## Bordetella pertussis hfq (RNA-binding protein Hfq) [Q7VWL6]

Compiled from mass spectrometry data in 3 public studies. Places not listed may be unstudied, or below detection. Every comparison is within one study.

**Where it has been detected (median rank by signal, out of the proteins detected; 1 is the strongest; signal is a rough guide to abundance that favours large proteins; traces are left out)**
* cultured cells — no. 240 of 1400 (3 studies, 27 to 770)

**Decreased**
* hfq deletion vs wild type, both in iron-replete medium, in Bordetella pertussis Tohama I cultured in Steiner-Scholte medium: quantified only in WT iron-replete (n=4)
* hfq deletion vs wild type, both in iron-depleted medium, in Bordetella pertussis Tohama I cultured in Steiner-Scholte medium: quantified only in WT iron-depleted (n=4)